== Mus musculus Dgkg (Diacylglycerol kinase gamma) ==

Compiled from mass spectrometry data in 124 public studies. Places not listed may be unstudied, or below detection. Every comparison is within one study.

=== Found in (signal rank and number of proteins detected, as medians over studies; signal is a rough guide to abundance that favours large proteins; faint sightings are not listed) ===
- cultured hippocampal neurons — rank 730 of 4400 (1 study)
- hippocampus — rank 1200 of 4400 (37 studies, middle half 960 to 1400)
- hippocampal CA pyramidal cell layer — rank 1200 of 3800 (1 study)
- Purkinje cells — rank 1000 of 2600 (1 study)
- cerebellum — rank 1400 of 4500 (10 studies, middle half 1100 to 1900)
- hippocampal neurons — rank 1800 of 7300 (2 studies, 1100 to 2600)
- brain — rank 2000 of 5700 (30 studies, middle half 1600 to 2700)
- dentate gyrus — rank 1700 of 3800 (2 studies, 1600 to 1800)
- prefrontal cortex — rank 2200 of 5600 (4 studies, 1700 to 2500)
- dentate gyrus granule cell layer — rank 1800 of 3700 (1 study)
- olfactory bulb — rank 2100 of 4800 (2 studies, 1800 to 2300)
- frontal cortex — rank 2300 of 5400 (2 studies, 2200 to 2400)
- cerebral cortex — rank 2600 of 6600 (9 studies, middle half 2300 to 3000)
- thalamus — rank 3000 of 8800 (1 study)
- cortical neurons — rank 2800 of 5900 (2 studies, 2000 to 3500)
- lung neutrophils — rank 2400 of 4200 (1 study)
- bone marrow neutrophils — rank 2400 of 4100 (2 studies, 2200 to 2600)
- hypothalamus — rank 3100 of 6700 (4 studies, 2500 to 3700)
- striatum — rank 3100 of 6500 (5 studies, 1900 to 4000)
- hippocampal graft (Homo sapiens with Mus musculus) — rank 3700 of 7600 (1 study)
- Hoxb8-derived neutrophils — rank 2700 of 3900 (1 study)
- MIN6 cells — rank 3900 of 8300 (1 study)
- dorsal root ganglion — rank 4000 of 8800 (2 studies, 3900 to 4200)
- cortex — rank 3200 of 5400 (2 studies, 2400 to 4000)
- primary neurons — rank 4200 of 9200 (1 study)
- midbrain — rank 3200 of 5100 (1 study)
- nucleus accumbens — rank 3300 of 5400 (1 study)
- forebrain excitatory neurons — rank 3200 of 4700 (1 study)
- blood myeloid cells — rank 3900 of 6000 (1 study)
- sciatic nerve — rank 4400 of 6800 (2 studies, 4000 to 4800)
- kidney — rank 5700 of 11000 (1 study)
- hematopoietic progenitor cells — rank 4600 of 6600 (1 study)
- liver — rank 6100 of 11000 (1 study)

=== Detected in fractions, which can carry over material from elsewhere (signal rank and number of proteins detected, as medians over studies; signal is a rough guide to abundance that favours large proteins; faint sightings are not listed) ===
- hippocampus, cytosol — rank 690 of 7800 (1 study)
- hippocampus, synaptosomes — rank 1500 of 6400 (2 studies, 1400 to 1600)
- cerebral cortex, cytosol — rank 1900 of 8200 (1 study)
- cerebral cortex, synaptoneurosomes — rank 2400 of 8600 (1 study)

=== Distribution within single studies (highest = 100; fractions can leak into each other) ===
- hippocampus 100, cerebellum 53, cerebral cortex 39
- brain 100, kidney 21, liver 17
- brain 100, bone marrow 37, kidney 23, spleen 23, down to large intestine 12
- septum 100, hippocampus 93, cerebellum 59, frontal cortex 30, down to tectum 14

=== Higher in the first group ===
- brain of C57BL/6J mice | 4 weeks vs 1 week of age | 3.8-fold (n=9)
- neutrophils differentiated from mouse Hoxb8 cells for 4 days vs mouse Hoxb8 cell-derived progenitors, before differentiation | day 4 neutrophils vs day 0 progenitors, control cells | 3.4-fold (n=3)

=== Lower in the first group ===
- FACS-sorted blood progenitor cells from mice | GATA-2 -77 enhancer mutant vs wild type | 1.7-fold (n=3)
- cytoplasmic fraction of bone marrow cells from INR leukemic mice co-cultured with bone marrow endothelial cells | Compound 27 Elovl1 inhibitor (5 days) vs vehicle | 1.5-fold (n=3)
- membrane fraction of bone marrow cells from INR leukemic mice co-cultured with bone marrow endothelial cells | Compound 27 Elovl1 inhibitor (7 days) vs vehicle | 2.5-fold (n=3)

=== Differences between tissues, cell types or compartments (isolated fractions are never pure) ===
- Mus musculus | brain capillary fraction vs whole brain lysate | 6.6-fold higher (n=4)
- Mus musculus synaptic membranes | cerebellum vs hippocampus, males | 2.5-fold higher (n=4)
- Mus musculus | cerebellum vs frontal cortex | 1.9-fold higher (n=8)
- Mus musculus | dentate gyrus granule cells vs CA pyramidal cells | 1.9-fold lower (n=2)
- Mus musculus | dorsal spinal cord vs dorsal root ganglia | 1.8-fold lower (n=6)
- Mus musculus | hippocampus vs cerebral cortex | 3.1-fold higher (n=16)
- Mus musculus | kidney vs brain | 4.8-fold lower (n=2)
- Mus musculus | liver vs brain | 5.8-fold lower (n=2)

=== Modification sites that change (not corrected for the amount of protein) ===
- S25 phosphorylation (Q91WG7): hippocampus of adult male C57BL/6N mice | pilocarpine-induced status epilepticus vs mock treatment, both 24 h after, diazepam given to both | 1.9-fold higher (n=4)
- T87 phosphorylation (Q91WG7): hippocampus of adult male C57BL/6N mice | pilocarpine-induced status epilepticus vs mock treatment, both 4 h after, diazepam given to both | 1.5-fold lower (n=4)
- T87 phosphorylation (Q91WG7): hippocampus of adult male C57BL/6N mice | pilocarpine-induced status epilepticus vs mock treatment, both 24 h after, diazepam given to both | 1.5-fold lower (n=4)